== Free amino acids and related metabolites in control mouse skeletal muscle ==

Skeletal muscle was taken from control mice in a study of how insulin and IGF-1 signalling in muscle shape the amino acid pool. Amino acids, their derivatives and dipeptides were quantified by targeted liquid chromatography with tandem mass spectrometry.

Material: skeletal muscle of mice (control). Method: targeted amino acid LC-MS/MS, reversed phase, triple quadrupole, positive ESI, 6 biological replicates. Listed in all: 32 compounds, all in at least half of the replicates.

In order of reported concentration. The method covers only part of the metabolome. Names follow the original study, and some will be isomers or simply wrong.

rank	molecule
1	Taurine
2	Alanine
3	Glycine
4	Glutamine
5	Carnosine
6	Anserine
7	Hydroxyproline
8	Lysine
9	Glutamic acid
10	Serine
11	Aspartic acid
12	Threonine
13	Arginine
14	Citrulline
15	Histidine
16	Valine
17	Leucine
18	Phenylalanine
19	Tyrosine
20	Asparagine
21	Isoleucine
22	Methionine
23	Ornithine
24	Cystine
25	Ethanolamine
26	Tryptophan
27	beta-Alanine
28	Phosphoethanolamine
29	Sarcosine
30	2-Aminobutyric acid
31	2-Aminoadipic acid
32	3-Methylhistidine

Taurine dominates the pool, as is usual for rodent muscle, followed by alanine, glycine and glutamine. The histidine dipeptides carnosine and anserine, which buffer pH in working muscle, rank just below them. Hydroxyproline, which comes largely from collagen, is also well represented.